Title: dadA2 – D-amino acid dehydrogenase 2, Pseudomonas putida

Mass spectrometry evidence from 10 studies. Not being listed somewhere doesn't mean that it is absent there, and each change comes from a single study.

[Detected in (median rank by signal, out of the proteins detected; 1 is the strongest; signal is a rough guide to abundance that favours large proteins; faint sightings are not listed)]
- cultured cells [no. 1200 of 2100 (9 studies, middle half 940 to 1300)]

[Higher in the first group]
- engineered Pseudomonas putida KT2440 strain 2162 cells | gacA deletion vs parent strain | 7.5x (n=4)
- Pseudomonas putida KT2440 engineered strain 2595 | 48 h vs 8 h in deepwell plates | 2x (n=3)
- Pseudomonas putida KT2440 engineered strain 2595 | 24 h vs 8 h in tubes | 2.7x (n=3)

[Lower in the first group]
- engineered Pseudomonas putida KT2440 strain grown in M9 minimal medium | p-coumarate added to D-alanine and L-malate vs D-alanine and L-malate alone | 1.5x (n=3)
- Pseudomonas putida KT2440 isoprenol-producing CRISPRi strains | CRISPRi of PP_0812, PP_0815 vs control strain | 4.3x (n=3)
- Pseudomonas putida KT2440 isoprenol-producing CRISPRi strains | CRISPRi of PP_0812, PP_4189 vs control strain | 14x (n=3)
- Pseudomonas putida KT2440 isoprenol-producing CRISPRi strains | CRISPRi of PP_0813, PP_0814 vs control strain | 6.6x (n=3)
- Pseudomonas putida KT2440 isoprenol-producing CRISPRi strains | CRISPRi of PP_0813, PP_0815, PP_1317 vs control strain | 3.8x (n=3)
- Pseudomonas putida KT2440 CRISPRi strains engineered for isoprenol production | CRISPRi PP_0368+PP_0437 vs control strain | 1.8x (n=3)
- Pseudomonas putida KT2440 CRISPRi strains engineered for isoprenol production | CRISPRi PP_0368+PP_0751+PP_4189 vs control strain | 5.2x (n=3)
- Pseudomonas putida KT2440 CRISPRi strains engineered for isoprenol production | CRISPRi PP_0368+PP_0812+PP_0813+PP_0815 vs control strain | 4.8x (n=3)
- Pseudomonas putida KT2440 CRISPRi strains engineered for isoprenol production | CRISPRi PP_0368+PP_0812+PP_0814 vs control strain | 2.2x (n=3); this study has 11 more such comparisons
- Pseudomonas putida KT2440 cells in early exponential growth | 30 mM NaF vs no NaF in PP_3125 deletion | 1.7x (n=3)
- Pseudomonas putida KT2440 cells | 0.5 uM PQQ vs DMSO, start-phase culture | 1.8x (n=4)
- Pseudomonas putida KT2440 cells | 50 uM PQQ vs DMSO, start-phase culture | 2.5x (n=4)